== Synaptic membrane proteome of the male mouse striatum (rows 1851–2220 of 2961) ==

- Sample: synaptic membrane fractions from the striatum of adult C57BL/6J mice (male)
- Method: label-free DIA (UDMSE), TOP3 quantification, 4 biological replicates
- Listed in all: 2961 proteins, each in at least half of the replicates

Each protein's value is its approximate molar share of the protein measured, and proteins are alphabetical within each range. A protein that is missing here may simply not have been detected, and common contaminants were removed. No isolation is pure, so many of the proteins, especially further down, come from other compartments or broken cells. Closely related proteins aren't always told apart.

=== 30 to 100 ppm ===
Gene,Accession,Description,Known location
Abhd17b,Q7M759,Alpha/beta hydrolase domain-containing protein 17B,cell membrane and recycling endosome membrane
Acap2,Q6ZQK5,"Arf-GAP with coiled-coil, ANK repeat and PH domain-containing protein 2",endosome membrane and cell membrane
Adcy1,O88444,Adenylate cyclase type 1,membrane and cell membrane
Adgra1,Q8C4G9,Adhesion G protein-coupled receptor A1,membrane
Adh5,P28474,Alcohol dehydrogenase class-3,cytoplasm
Adsl,P54822,Adenylosuccinate lyase,
Adss1,P28650,Adenylosuccinate synthetase isozyme 1,cytoplasm and membrane
Adss2,P46664,Adenylosuccinate synthetase isozyme 2,cytoplasm and mitochondrion
Agfg2,Q80WC7,Arf-GAP domain and FG repeat-containing protein 2,
Agps,Q8C0I1,"Alkyldihydroxyacetonephosphate synthase, peroxisomal",peroxisome
Aimp2,Q8R010,Aminoacyl tRNA synthase complex-interacting multifunctional protein 2,cytoplasm and cytosol
Ak2,Q9WTP6,"Adenylate kinase 2, mitochondrial",mitochondrion
Anxa7,Q07076,Annexin A7,
Apc2,Q9Z1K7,Adenomatous polyposis coli protein 2,cytoplasm and cytoskeleton
Api5,O35841,Apoptosis inhibitor 5,nucleus and cytoplasm
App,P12023,Amyloid-beta precursor protein,cell membrane and membrane
Arcn1,Q5XJY5,Coatomer subunit delta,cytoplasm and Golgi
Arfgef2,A2A5R2,Brefeldin A-inhibited guanine nucleotide-exchange protein 2,cytoplasm and membrane
Arhgap23,Q69ZH9,Rho GTPase-activating protein 23,
Arhgap26,Q6ZQ82,Rho GTPase-activating protein 26,cell junction and focal adhesion
Arhgef9,Q3UTH8,Rho guanine nucleotide exchange factor 9,cytoplasm and postsynaptic density
Armc6,Q8BNU0,Armadillo repeat-containing protein 6,
Armcx3,Q8BHS6,Armadillo repeat-containing X-linked protein 3,mitochondrion and cytoplasm
Asah1,Q9WV54,Acid ceramidase,lysosome and secreted
Ash1l,Q99MY8,Histone-lysine N-methyltransferase ASH1L,nucleus and cell junction
Atcay,Q8BHE3,Caytaxin,cell projection and axon
Atic,Q9CWJ9,Bifunctional purine biosynthesis protein ATIC,cytoplasm and cytosol
Atp1a4,Q9WV27,Sodium/potassium-transporting ATPase subunit alpha-4,cell membrane
Atp2a3,Q64518,Sarcoplasmic/endoplasmic reticulum calcium ATPase 3,endoplasmic reticulum and sarcoplasmic reticulum membrane
Atp2c1,Q80XR2,Calcium-transporting ATPase type 2C member 1,Golgi
Bag5,Q8CI32,BAG family molecular chaperone regulator 5,
Bag6,Q9Z1R2,Large proline-rich protein BAG6,cytoplasm and cytosol
Bcas3,Q8CCN5,BCAS3 microtubule associated cell migration factor,nucleus and cytoplasm
Bckdhb,Q6P3A8,"2-oxoisovalerate dehydrogenase subunit beta, mitochondrial",mitochondrion
Bdp1,Q571C7,Transcription factor TFIIIB component B'' homolog,nucleus
Brinp1,Q920P3,BMP/retinoic acid-inducible neural-specific protein 1,cytoplasm
Ca4,Q64444,Carbonic anhydrase 4,cell membrane
Cacnb3,P54285,Voltage-dependent L-type calcium channel subunit beta-3,cytoplasm
Cacybp,Q9CXW3,Calcyclin-binding protein,nucleus and cytoplasm
Camsap3,Q80VC9,Calmodulin-regulated spectrin-associated protein 3,cytoplasm and cytoskeleton
Capn2,O08529,Calpain-2 catalytic subunit,cytoplasm and cell membrane
Caprin1,Q60865,Caprin-1,cytoplasm and cytoplasmic ribonucleoprotein granule
Capza1,P47753,F-actin-capping protein subunit alpha-1,cytoplasm and cytoskeleton
Cat,P24270,Catalase,peroxisome
Cbr1,P48758,Carbonyl reductase [NADPH] 1,cytoplasm
Ccdc136,Q3TVA9,Coiled-coil domain-containing protein 136,cytoplasmic vesicle and secretory vesicle
Ccdc18,Q640L5,Coiled-coil domain-containing protein 18,cytoplasm and cytoskeleton
Ccsap,Q8QZT2,"Centriole, cilia and spindle-associated protein",cytoplasm and cytoskeleton
Cd38,P56528,ADP-ribosyl cyclase/cyclic ADP-ribose hydrolase 1,membrane
Cdc42bpa,Q3UU96,Serine/threonine-protein kinase MRCK alpha,cytoplasm and cell projection
Cdc42bpg,Q80UW5,Serine/threonine-protein kinase MRCK gamma,cytoplasm
Cdh10,P70408,Cadherin-10,cell membrane
Cdh11,P55288,Cadherin-11,cell membrane
Celf2,Q9Z0H4,CUGBP Elav-like family member 2,nucleus and cytoplasm
Cep170,Q6A065,Centrosomal protein of 170 kDa,cytoplasm and cytoskeleton
Cep295,Q8BQ48,Centrosomal protein of 295 kDa,cytoplasm and cytoskeleton
Cep350,E9Q309,Centrosome-associated protein 350,cytoplasm and cytoskeleton
Cfap58,B2RW38,Cilia- and flagella-associated protein 58,cell projection and cilium
Chl1,P70232,Neural cell adhesion molecule L1-like protein,cell membrane and secreted
Chmp4b,Q9D8B3,Charged multivesicular body protein 4b,cytoplasm and cytosol
Chp1,P61022,Calcineurin B homologous protein 1,nucleus and cytoplasm
Cisd2,Q9CQB5,CDGSH iron-sulfur domain-containing protein 2,endoplasmic reticulum and mitochondrion
Ckmt2,Q6P8J7,"Creatine kinase S-type, mitochondrial",mitochondrion
Clip2,Q9Z0H8,CAP-Gly domain-containing linker protein 2,cytoplasm and cytoskeleton
Cmtr1,Q9DBC3,Cap-specific mRNA (nucleoside-2'-O-)-methyltransferase 1,nucleus
Cndp2,Q9D1A2,Cytosolic non-specific dipeptidase,cytoplasm
Cntln,A2AM05,Centlein,cytoplasm and cytoskeleton
Cntn4,Q69Z26,Contactin-4,cell membrane and secreted
Copa,Q8CIE6,Coatomer subunit alpha,cytoplasm and Golgi
Copb2,O55029,Coatomer subunit beta',cytoplasm and cytosol
Cpne6,Q9Z140,Copine-6,cytoplasm and cell membrane
Cpt2,P52825,"Carnitine O-palmitoyltransferase 2, mitochondrial",mitochondrion
Cryab,P23927,Alpha-crystallin B chain,cytoplasm and cytosol
Cse1l,Q9ERK4,Exportin-2,cytoplasm and nucleus
Csnk2a2,O54833,Casein kinase II subunit alpha',nucleus and cytoplasm
Csnk2b,P67871,Casein kinase II subunit beta,nucleus
Cttn,Q60598,Src substrate cortactin,cytoplasm and cytoskeleton
Cttnbp2,B9EJA2,Cortactin-binding protein 2,cytoplasm and cell cortex
Cul3,Q9JLV5,Cullin-3,nucleus and Golgi
Cux1,P53564,Homeobox protein cut-like 1,nucleus
Cyp2s1,Q9DBX6,Cytochrome P450 2S1,endoplasmic reticulum and microsome membrane
Cyth2,P63034,Cytohesin-2,cell membrane and cytoplasm
Daam1,Q8BPM0,Disheveled-associated activator of morphogenesis 1,cytoplasm and cytoskeleton
Dap3,Q9ER88,Small ribosomal subunit protein mS29,mitochondrion
Dbnl,Q62418,Drebrin-like protein,cytoplasm and cytoskeleton
Dcakd,Q8BHC4,Dephospho-CoA kinase domain-containing protein,
Dclk2,Q6PGN3,Serine/threonine-protein kinase DCLK2,cytoplasm and cytoskeleton
Dctn3,Q9Z0Y1,Dynactin subunit 3,cytoplasm and cytoskeleton
Ddx39b,Q9Z1N5,Spliceosome RNA helicase Ddx39b,nucleus and cytoplasm
Ddx3y,Q62095,ATP-dependent RNA helicase DDX3Y,cytoplasm and nucleus
Des,P31001,Desmin,cytoplasm and myofibril
Dgkz,Q80UP3,Diacylglycerol kinase zeta,nucleus and cytoplasm
Dhrs7,Q9CXR1,Dehydrogenase/reductase SDR family member 7,endoplasmic reticulum
Dhx9,O70133,ATP-dependent RNA helicase A,nucleus and nucleoplasm
Dlg5,E9Q9R9,Disks large homolog 5,cell junction and cell membrane
Dnajb2,Q9QYI5,DnaJ homolog subfamily B member 2,cytoplasm and nucleus
Dnajc3,Q91YW3,DnaJ homolog subfamily C member 3,endoplasmic reticulum
Dock8,Q8C147,Dedicator of cytokinesis protein 8,cytoplasm and cell membrane
Drd1,Q61616,D(1A) dopamine receptor,cell membrane and endoplasmic reticulum
Dync1i2,O88487,Cytoplasmic dynein 1 intermediate chain 2,cytoplasm and cytoskeleton
Echdc1,Q9D9V3,Ethylmalonyl-CoA decarboxylase,cytoplasm and cytosol
Ecsit,Q9QZH6,"Evolutionarily conserved signaling intermediate in Toll pathway, mitochondrial",cytoplasm and nucleus
Eea1,Q8BL66,Early endosome antigen 1,cytoplasm and early endosome membrane
Eef1e1,Q9D1M4,Eukaryotic translation elongation factor 1 epsilon-1,cytoplasm and nucleus
Eif2s1,Q6ZWX6,Eukaryotic translation initiation factor 2 subunit 1,cytoplasm and stress granule
Eif2s3x,Q9Z0N1,"Eukaryotic translation initiation factor 2 subunit 3, X-linked",cytoplasm and cytosol
Eif4a3,Q91VC3,Eukaryotic initiation factor 4A-III,nucleus and cytoplasm
Eif4g2,Q62448,Eukaryotic translation initiation factor 4 gamma 2,
Eif4h,Q9WUK2,Eukaryotic translation initiation factor 4H,cytoplasm and perinuclear region
Emb,P21995,Embigin,cell membrane and synapse
Emc1,Q8C7X2,ER membrane protein complex subunit 1,endoplasmic reticulum
Emc7,Q9EP72,Endoplasmic reticulum membrane protein complex subunit 7,endoplasmic reticulum
Ep400,Q8CHI8,E1A-binding protein p400,nucleus
Epb41,P48193,Protein 4.1,nucleus and cytoplasm
Ephx2,P34914,Bifunctional epoxide hydrolase 2,cytoplasm and peroxisome
Erbin,Q80TH2,Erbin,cell junction and hemidesmosome
Erh,P84089,Enhancer of rudimentary homolog,nucleus
Erp44,Q9D1Q6,Endoplasmic reticulum resident protein 44,endoplasmic reticulum
Ewsr1,Q61545,RNA-binding protein EWS,nucleus and cytoplasm
Exoc3,Q6KAR6,Exocyst complex component 3,cytoplasm and perinuclear region
Exoc4,O35382,Exocyst complex component 4,midbody and midbody ring
Exoc7,O35250,Exocyst complex component 7,cytoplasm and cytosol
Exoc8,Q6PGF7,Exocyst complex component 8,cytoplasm and perinuclear region
Fabp5,Q05816,Fatty acid-binding protein 5,cytoplasm and nucleus
Fahd1,Q8R0F8,"Oxaloacetate tautomerase FAHD1, mitochondrial",mitochondrion and cytoplasm
Faim2,Q8K097,Protein lifeguard 2,cell membrane and membrane raft
Fam131b,Q3TY60,Protein FAM131B,
Fam184b,Q0KK56,Protein FAM184B,
Fam210b,Q9D8B6,"Protein FAM210B, mitochondrial",mitochondrion
Fam98b,Q80VD1,Protein FAM98B,nucleus and cytoplasm
Fat3,Q8BNA6,Protocadherin Fat 3,membrane
Fat4,Q2PZL6,Protocadherin Fat 4,membrane
Flna,Q8BTM8,Filamin-A,cytoplasm and cell cortex
Fmn1,Q05860,Formin-1,nucleus and cytoplasm
Fn3k,Q9ER35,Fructosamine-3-kinase,
Fnbp1,Q80TY0,Formin-binding protein 1,cytoplasm and cytoskeleton
Folh1,O35409,Glutamate carboxypeptidase 2,cell membrane
Fsd1,Q7TPM6,Fibronectin type III and SPRY domain-containing protein 1,cytoplasm and cytoskeleton
Gaa,P70699,Lysosomal alpha-glucosidase,lysosome
Gabra4,Q9D6F4,Gamma-aminobutyric acid receptor subunit alpha-4,cell membrane and postsynaptic cell membrane
Gabrg2,P22723,Gamma-aminobutyric acid receptor subunit gamma-2,postsynaptic cell membrane and cell membrane
Gars1,Q9CZD3,Glycine--tRNA ligase,cytoplasm and mitochondrion
Gcat,O88986,"2-amino-3-ketobutyrate coenzyme A ligase, mitochondrial",mitochondrion and nucleus
Gde1,Q9JL56,Glycerophosphodiester phosphodiesterase 1,cell membrane and cytoplasmic vesicle membrane
Gfra1,P97785,GDNF family receptor alpha-1,cell membrane and Golgi
Ggt7,Q99JP7,Glutathione hydrolase 7,membrane
Gldc,Q91W43,"Glycine dehydrogenase (decarboxylating), mitochondrial",mitochondrion
Glrx5,Q80Y14,"Glutaredoxin-related protein 5, mitochondrial",mitochondrion
Gmps,Q3THK7,GMP synthase [glutamine-hydrolyzing],cytoplasm and cytosol
Golga3,P55937,Golgin subfamily A member 3,cytoplasm and Golgi
Gpc4,P51655,Glypican-4,cell membrane and secreted
Gps1,Q99LD4,COP9 signalosome complex subunit 1,cytoplasm and nucleus
Gpx1,P11352,Glutathione peroxidase 1,cytoplasm and mitochondrion
Grid1,Q61627,"Glutamate receptor ionotropic, delta-1",postsynaptic cell membrane
Gripap1,Q8VD04,GRIP1-associated protein 1,early endosome membrane and recycling endosome membrane
Grk2,Q99MK8,Beta-adrenergic receptor kinase 1,cytoplasm and cell membrane
Grm8,P47743,Metabotropic glutamate receptor 8,cell membrane
Gstz1,Q9WVL0,Maleylacetoacetate isomerase,cytoplasm
Guf1,Q8C3X4,"Translation factor Guf1, mitochondrial",mitochondrion
Hapln4,Q80WM4,Hyaluronan and proteoglycan link protein 4,secreted and extracellular space
Hcn2,O88703,Potassium/sodium hyperpolarization-activated cyclic nucleotide-gated channel 2,cell membrane
Heatr5b,Q8C547,HEAT repeat-containing protein 5B,cytoplasm and perinuclear region
Hip1r,Q9JKY5,Huntingtin-interacting protein 1-related protein,cytoplasm and perinuclear region
Hnrnpul2,Q00PI9,Heterogeneous nuclear ribonucleoprotein U-like protein 2,nucleus
Hpcal1,P62748,Hippocalcin-like protein 1,membrane
Hspa1a,Q61696,Heat shock 70 kDa protein 1A,cytoplasm and nucleus
Hspa1l,P16627,Heat shock 70 kDa protein 1-like,
Hspa2,P17156,Heat shock-related 70 kDa protein 2,cytoplasm and cytoskeleton
Huwe1,Q7TMY8,E3 ubiquitin-protein ligase HUWE1,cytoplasm and nucleus
Ice1,E9Q286,Little elongation complex subunit 1,nucleus and cajal body
Idh1,O88844,Isocitrate dehydrogenase [NADP] cytoplasmic,cytoplasm and cytosol
Iglon5,Q8HW98,IgLON family member 5,secreted
Ilvbl,Q8BU33,2-hydroxyacyl-CoA lyase 2,endoplasmic reticulum
Impa1,O55023,Inositol monophosphatase 1,cytoplasm
Ist1,Q9CX00,IST1 homolog,cytoplasmic vesicle and cytoplasm
Itfg1,Q99KW9,T-cell immunomodulatory protein,secreted and membrane
Jak1,P52332,Tyrosine-protein kinase JAK1,endomembrane system
Jam2,Q9JI59,Junctional adhesion molecule B,cell membrane and cell junction
Jam3,Q9D8B7,Junctional adhesion molecule C,cell membrane and cell junction
Jcad,Q5DTX6,Junctional cadherin 5-associated protein,cell junction and adherens junction
Kcna4,Q61423,Potassium voltage-gated channel subfamily A member 4,cell membrane and cell projection
Kcnab1,P63143,Voltage-gated potassium channel subunit beta-1,cytoplasm and membrane
Kcnq2,Q9Z351,Potassium voltage-gated channel subfamily KQT member 2,cell membrane
Khdrbs1,Q60749,"KH domain-containing, RNA-binding, signal transduction-associated protein 1",nucleus and cytoplasm
Kif11,Q6P9P6,Kinesin-like protein KIF11,cytoplasm and cytoskeleton
Kifap3,P70188,Kinesin-associated protein 3,
Klc1,O88447,Kinesin light chain 1,cell projection and growth cone
Lmna,P48678,Prelamin-A/C,nucleus and nucleoplasm
Lmnb2,P21619,Lamin-B2,nucleus
Lrrc47,Q505F5,Leucine-rich repeat-containing protein 47,
Lrrc8a,Q80WG5,Volume-regulated anion channel subunit LRRC8A,cell membrane and lysosome
Lrrc8b,Q5DU41,Volume-regulated anion channel subunit LRRC8B,cell membrane and endoplasmic reticulum
Lta4h,P24527,Leukotriene A-4 hydrolase,cytoplasm
Lxn,P70202,Latexin,cytoplasm
Macroh2a2,Q8CCK0,Core histone macro-H2A.2,nucleus and chromosome
Map2k2,Q63932,Dual specificity mitogen-activated protein kinase kinase 2,cytoplasm and membrane
Map7d1,A2AJI0,MAP7 domain-containing protein 1,cytoplasm and cytoskeleton
Map7d2,A2AG50,MAP7 domain-containing protein 2,cytoplasm and cytoskeleton
Mark3,Q03141,MAP/microtubule affinity-regulating kinase 3,cell membrane and cell projection
Mast1,Q9R1L5,Microtubule-associated serine/threonine-protein kinase 1,cell membrane and cytoplasm
Matk,P41242,Megakaryocyte-associated tyrosine-protein kinase,cytoplasm and membrane
Me1,P06801,NADP-dependent malic enzyme,cytoplasm
Miga2,Q8BK03,Mitoguardin 2,mitochondrion
Mlec,Q6ZQI3,Malectin,endoplasmic reticulum
Mpc2,Q9D023,Mitochondrial pyruvate carrier 2,mitochondrion
Mpv17,P19258,Mitochondrial inner membrane protein Mpv17,mitochondrion
Mroh2b,Q7M6Y6,Maestro heat-like repeat-containing protein family member 2B,cytoplasm and cytoplasmic vesicle
Mrpl21,Q9D1N9,Large ribosomal subunit protein bL21m,mitochondrion
Mrpl28,Q9D1B9,Large ribosomal subunit protein bL28m,mitochondrion
Mrpl40,Q9Z2Q5,Large ribosomal subunit protein mL40,mitochondrion
Mrpl46,Q9EQI8,Large ribosomal subunit protein mL46,mitochondrion
Mrps23,Q8VE22,Small ribosomal subunit protein mS23,mitochondrion
Mrps30,Q9D0G0,Large ribosomal subunit protein mL65,mitochondrion
Mrps34,Q9JIK9,Small ribosomal subunit protein mS34,mitochondrion
Mrps9,Q9D7N3,Small ribosomal subunit protein uS9m,mitochondrion
Mtmr1,Q9Z2C4,Phosphatidylinositol-3-phosphate phosphatase MTMR1,cell membrane and cytoplasm
Mtss2,Q6P9S0,Protein MTSS 2,cytoplasm and cell projection
Mul1,Q8VCM5,Mitochondrial ubiquitin ligase activator of NFKB 1,mitochondrion and peroxisome
Myh14,Q6URW6,Myosin-14,
Myo1b,P46735,Unconventional myosin-Ib,
Myo9a,Q8C170,Unconventional myosin-IXa,membrane and cytoplasm
Nampt,Q99KQ4,Nicotinamide phosphoribosyltransferase,nucleus and cytoplasm
Nap1l4,Q78ZA7,Nucleosome assembly protein 1-like 4,nucleus and cytoplasm
Nbea,Q9EPN1,Neurobeachin,membrane and endomembrane system
Neo1,P97798,Neogenin,cell membrane
Nherf1,P70441,Na(+)/H(+) exchange regulatory cofactor NHE-RF1,cytoplasm and apical cell membrane
Nhsl2,B1AXH1,NHS-like protein 2,
Nif3l1,Q9EQ80,NIF3-like protein 1,cytoplasm and nucleus
Nipbl,Q6KCD5,Nipped-B-like protein,nucleus and chromosome
Nlgn4l,B0F2B4,Neuroligin 4-like,cell membrane and postsynaptic cell membrane
Nln,Q91YP2,"Neurolysin, mitochondrial",mitochondrion and cytoplasm
Nlrx1,Q3TL44,NLR family member X1,mitochondrion
Npm1,Q61937,Nucleophosmin,nucleus and nucleolus
Nras,P08556,GTPase NRas,cell membrane and Golgi
Nucb1,Q02819,Nucleobindin-1,Golgi and cytoplasm
Osbp,Q3B7Z2,Oxysterol-binding protein 1,cytoplasm and cytosol
Pafah1b2,Q61206,Platelet-activating factor acetylhydrolase IB subunit alpha2,cytoplasm
Pak5,Q8C015,Serine/threonine-protein kinase PAK 5,mitochondrion and cytoplasm
Pcnt,P48725,Pericentrin,cytoplasm and cytoskeleton
Pdcd6,P12815,Programmed cell death protein 6,endoplasmic reticulum and cytoplasmic vesicle
Pde4dip,Q80YT7,Myomegalin,cytoplasm and cytoskeleton
Pdlim5,Q8CI51,PDZ and LIM domain protein 5,postsynaptic density and presynapse
Pdxp,P60487,Chronophin,cytoplasm and cytosol
Peak1,Q69Z38,Inactive tyrosine-protein kinase PEAK1,cytoplasm and cytoskeleton
Pgd,Q9DCD0,"6-phosphogluconate dehydrogenase, decarboxylating",cytoplasm
Pgm2l1,Q8CAA7,"Glucose 1,6-bisphosphate synthase",cytoplasm and cytosol
Pip4k2a,O70172,Phosphatidylinositol 5-phosphate 4-kinase type-2 alpha,cell membrane and nucleus
Plcb2,A3KGF7,"1-phosphatidylinositol 4,5-bisphosphate phosphodiesterase beta-2",
Pls3,Q99K51,Plastin-3,cytoplasm
Plscr3,Q9JIZ9,Phospholipid scramblase 3,mitochondrion and nucleus
Plxna2,P70207,Plexin-A2,cell membrane
Plxnb2,B2RXS4,Plexin-B2,cell membrane
Plxnc1,Q9QZC2,Plexin-C1,membrane
Plxnd1,Q3UH93,Plexin-D1,cell membrane and cell projection
Pnpla8,Q8K1N1,Calcium-independent phospholipase A2-gamma,endoplasmic reticulum and mitochondrion
Ppa2,Q91VM9,"Inorganic pyrophosphatase 2, mitochondrial",mitochondrion
Ppm1e,Q80TL0,Protein phosphatase 1E,nucleus and cytoplasm
Ppox,P51175,Protoporphyrinogen oxidase,mitochondrion
Ppp1r21,Q3TDD9,Protein phosphatase 1 regulatory subunit 21,early endosome
Ppp2r1b,Q7TNP2,Serine/threonine-protein phosphatase 2A 65 kDa regulatory subunit A beta isoform,
Ppp2r5b,Q6PD28,Serine/threonine-protein phosphatase 2A 56 kDa regulatory subunit beta isoform,cytoplasm
Prelid3a,Q8VE85,PRELI domain containing protein 3A,mitochondrion
Prex1,Q69ZK0,"Phosphatidylinositol 3,4,5-trisphosphate-dependent Rac exchanger 1 protein",cytoplasm and cytosol
Prkar1b,P12849,cAMP-dependent protein kinase type I-beta regulatory subunit,cell membrane
Prph,P15331,Peripherin,cytoplasm and cytoskeleton
Prr7,Q3V0I2,Proline-rich protein 7,cell membrane and postsynaptic cell membrane
Psma3,O70435,Proteasome subunit alpha type-3,cytoplasm and nucleus
Psma6,Q9QUM9,Proteasome subunit alpha type-6,cytoplasm and nucleus
Psmb5,O55234,Proteasome subunit beta type-5,cytoplasm and nucleus
Psmb6,Q60692,Proteasome subunit beta type-6,cytoplasm and nucleus
Psmc5,P62196,26S proteasome regulatory subunit 8,cytoplasm and nucleus
Psmc6,P62334,26S proteasome regulatory subunit 10B,cytoplasm and nucleus
Psmd12,Q9D8W5,26S proteasome non-ATPase regulatory subunit 12,
Psmd2,Q8VDM4,26S proteasome non-ATPase regulatory subunit 2,
Psmd5,Q8BJY1,26S proteasome non-ATPase regulatory subunit 5,
Ptcd3,Q14C51,Small ribosomal subunit protein mS39,mitochondrion
Ptp4a1,Q63739,Protein tyrosine phosphatase type IVA 1,cell membrane and early endosome
Ptpmt1,Q66GT5,Phosphatidylglycerophosphatase and protein-tyrosine phosphatase 1,mitochondrion
Ptprn,Q60673,Receptor-type tyrosine-protein phosphatase-like N,membrane and cytoplasmic vesicle
Rab11fip2,G3XA57,Rab11 family-interacting protein 2,cell membrane and recycling endosome membrane
Rab22a,P35285,Ras-related protein Rab-22A,endosome membrane and cell membrane
Rab27b,Q99P58,Ras-related protein Rab-27B,membrane and late endosome
Rab31,Q921E2,Ras-related protein Rab-31,early endosome and Golgi
Rab9b,Q8BHH2,Ras-related protein Rab-9B,cell membrane and cytoplasmic vesicle
Rasgrf1,P27671,Ras-specific guanine nucleotide-releasing factor 1,
Rasgrf2,P70392,Ras-specific guanine nucleotide-releasing factor 2,cytoplasm and cell membrane
Rbm14,Q8C2Q3,RNA-binding protein 14,nucleus and nucleolus
Rdh11,Q9QYF1,Retinol dehydrogenase 11,endoplasmic reticulum
Reep1,Q8BGH4,Receptor expression-enhancing protein 1,membrane and mitochondrion
Relch,Q148V7,RAB11-binding protein RELCH,recycling endosome and Golgi
Rgs6,Q9Z2H2,Regulator of G-protein signaling 6,cytoplasm and cytosol
Rhoq,Q8R527,Rho-related GTP-binding protein RhoQ,cytoplasm and cell membrane
Rmnd1,Q8CI78,Required for meiotic nuclear division protein 1 homolog,mitochondrion
Robo2,Q7TPD3,Roundabout homolog 2,membrane
Rpl18a,P62717,Large ribosomal subunit protein eL20,cytoplasm
Rpl26,P61255,Large ribosomal subunit protein uL24,cytoplasm
Rps27,Q6ZWU9,Small ribosomal subunit protein eS27,cytoplasm and nucleus
Rps27l,Q6ZWY3,Small ribosomal subunit protein eS27-like,
Rsu1,Q01730,Ras suppressor protein 1,
RTRAF,Q9CQE8,"RNA transcription, translation and transport factor protein",nucleus and cytoplasm
Sar1b,Q9CQC9,Small COPII coat GTPase SAR1B,endoplasmic reticulum and Golgi
Sart1,Q9Z315,U4/U6.U5 tri-snRNP-associated protein 1,nucleus
Scfd1,Q8BRF7,Sec1 family domain-containing protein 1,cytoplasm and endoplasmic reticulum
Scn8a,Q9WTU3,Sodium channel protein type 8 subunit alpha,cell membrane and cell projection
Sdk2,Q6V4S5,Protein sidekick-2,cell membrane and synapse
Sec31a,Q3UPL0,Protein transport protein Sec31A,cytoplasm and cytoplasmic vesicle
Septin4,P28661,Septin-4,cytoplasm and cell projection
Serbp1,Q9CY58,SERPINE1 mRNA-binding protein 1,cytoplasm and nucleus
Setx,A2AKX3,Probable helicase senataxin,nucleus and nucleoplasm
Sh3glb1,Q9JK48,Endophilin-B1,cytoplasm and Golgi
Slc12a9,Q99MR3,Solute carrier family 12 member 9,cell membrane and lysosome
Slc20a2,Q80UP8,Sodium-dependent phosphate transporter 2,cell membrane and apical cell membrane
Slc25a19,Q9DAM5,Mitochondrial thiamine pyrophosphate carrier,mitochondrion
Slc4a3,P16283,Anion exchange protein 3,cell membrane
Slc9a7,Q8BLV3,Sodium/hydrogen exchanger 7,Golgi and recycling endosome membrane
Slk,O54988,STE20-like serine/threonine-protein kinase,cytoplasm
Smchd1,Q6P5D8,Structural maintenance of chromosomes flexible hinge domain-containing protein 1,chromosome
Smdt1,Q9DB10,"Essential MCU regulator, mitochondrial",mitochondrion
Snrpd3,P62320,Small nuclear ribonucleoprotein Sm D3,cytoplasm and cytosol
Snx1,Q9WV80,Sorting nexin-1,endosome membrane and Golgi
Snx2,Q9CWK8,Sorting nexin-2,early endosome membrane and cell projection
Spag17,Q5S003,Sperm-associated antigen 17,cytoplasm and cytoskeleton
Spryd4,Q91WK1,SPRY domain-containing protein 4,
Sqor,Q9R112,"Sulfide:quinone oxidoreductase, mitochondrial",mitochondrion
Srp54,P14576,Signal recognition particle subunit SRP54,nucleus and cytoplasm
Ssb,P32067,Lupus La protein homolog,nucleus
Ssbp1,Q9CYR0,"Single-stranded DNA-binding protein, mitochondrial",mitochondrion
Stk24,Q99KH8,Serine/threonine-protein kinase 24,cytoplasm and nucleus
Strn4,P58404,Striatin-4,cytoplasm and membrane
Stx6,Q9JKK1,Syntaxin-6,Golgi and recycling endosome membrane
Suclg2,Q9Z2I8,"Succinate--CoA ligase [GDP-forming] subunit beta, mitochondrial",mitochondrion
Supv3l1,Q80YD1,"ATP-dependent RNA helicase SUPV3L1, mitochondrial",nucleus and mitochondrion
Synpr,Q8BGN8,Synaptoporin,cytoplasmic vesicle and secretory vesicle
Syt3,O35681,Synaptotagmin-3,cell membrane and cytoplasmic vesicle
Tanc1,Q0VGY8,Protein TANC1,postsynaptic density
Taok1,Q5F2E8,Serine/threonine-protein kinase TAO1,cytoplasm
Tardbp,Q921F2,TAR DNA-binding protein 43,nucleus and cytoplasm
Them6,Q80ZW2,Protein THEM6,secreted
Thop1,Q8C1A5,Thimet oligopeptidase,cytoplasm
Timm10,P62073,Mitochondrial import inner membrane translocase subunit Tim10,mitochondrion
Timm8a1,Q9WVA2,Mitochondrial import inner membrane translocase subunit Tim8 A,mitochondrion
Tmed9,Q99KF1,Transmembrane emp24 domain-containing protein 9,endoplasmic reticulum and Golgi
Tnrc18,Q80WC3,Trinucleotide repeat-containing gene 18 protein,
Tom1l2,Q5SRX1,TOM1-like protein 2,
Trim2,Q9ESN6,Tripartite motif-containing protein 2,cytoplasm
Trim28,Q62318,Transcription intermediary factor 1-beta,nucleus
Tspan9,Q8BJU2,Tetraspanin-9,membrane
Tubb6,Q922F4,Tubulin beta-6 chain,cytoplasm and cytoskeleton
Uaca,Q8CGB3,Uveal autoantigen with coiled-coil domains and ankyrin repeats,nucleus and cytoplasm
Ube2l3,P68037,Ubiquitin-conjugating enzyme E2 L3,nucleus and cytoplasm
Ube2n,P61089,Ubiquitin-conjugating enzyme E2 N,nucleus and cytoplasm
Ubxn6,Q99PL6,UBX domain-containing protein 6,cytoplasm and cytosol
Ufl1,Q8CCJ3,E3 UFM1-protein ligase 1,endoplasmic reticulum and cytoplasm
Ugt8,Q64676,2-hydroxyacylsphingosine 1-beta-galactosyltransferase,membrane and endoplasmic reticulum
Vamp4,O70480,Vesicle-associated membrane protein 4,Golgi
Vamp7,P70280,Vesicle-associated membrane protein 7,cytoplasmic vesicle and secretory vesicle membrane
Vps11,Q91W86,Vacuolar protein sorting-associated protein 11 homolog,late endosome membrane and lysosome
Vps16,Q920Q4,Vacuolar protein sorting-associated protein 16 homolog,late endosome membrane and lysosome
Vps52,Q8C754,Vacuolar protein sorting-associated protein 52 homolog,Golgi and endosome membrane
Wdr13,Q91V09,WD repeat-containing protein 13,nucleus
Wdr41,Q3UDP0,WD repeat-containing protein 41,cytoplasm
Xkr4,Q5GH67,XK-related protein 4,cell membrane
Xpnpep1,Q6P1B1,Xaa-Pro aminopeptidase 1,cytoplasm and cytosol
Xpo1,Q6P5F9,Exportin-1,cytoplasm and nucleus
Yars2,Q8BYL4,"Tyrosine--tRNA ligase, mitochondrial",mitochondrion
Ykt6,Q9CQW1,Synaptobrevin homolog YKT6,cytoplasm and cytosol
Zc2hc1a,Q8BJH1,Zinc finger C2HC domain-containing protein 1A,
Zdhhc5,Q8VDZ4,Palmitoyltransferase ZDHHC5,cell membrane
Zfr,O88532,Zinc finger RNA-binding protein,nucleus and cytoplasm
Zmpste24,Q80W54,CAAX prenyl protease 1 homolog,endoplasmic reticulum and nucleus